Title: Plasma extracellular vesicle proteins in mice after four weeks of voluntary wheel running versus sedentary controls

Four-month-old male C57BL/6J mice were housed for 28 days with either a freely turning running wheel or a locked one. Food was removed in the evening of the last night of running, and blood was taken by cardiac puncture as running ended in the early morning. Extracellular vesicles were isolated from the plasma by size-exclusion chromatography and concentrated by ultrafiltration. Such preparations also carry abundant plasma proteins and lipoproteins that co-elute with the vesicles.

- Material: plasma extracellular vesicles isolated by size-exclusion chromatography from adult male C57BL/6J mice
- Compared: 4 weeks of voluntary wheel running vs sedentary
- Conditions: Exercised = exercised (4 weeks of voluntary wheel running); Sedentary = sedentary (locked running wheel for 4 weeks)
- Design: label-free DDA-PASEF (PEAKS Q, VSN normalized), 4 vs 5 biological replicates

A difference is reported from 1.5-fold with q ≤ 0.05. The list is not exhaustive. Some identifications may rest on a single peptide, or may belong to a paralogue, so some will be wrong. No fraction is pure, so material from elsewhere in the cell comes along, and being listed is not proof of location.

Of 170 proteins tested, 1 was higher and 1 lower in “Exercised” than in “Sedentary”.

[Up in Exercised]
Pm20d1 (N-fatty-acyl-amino acid synthase/hydrolase PM20D1): 12×, 4/4 agree.

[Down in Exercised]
Retnlg (Resistin-like gamma): 6.3×, 4/4 agree.

The strongest rise is PM20D1, a secreted enzyme that makes and breaks down N-acyl amino acids, which act as mitochondrial uncouplers in thermogenic fat. Resistin-like gamma, which falls, is made mainly by neutrophils, so its change could partly reflect how many blood-cell-derived vesicles reach the preparation rather than altered secretion per cell.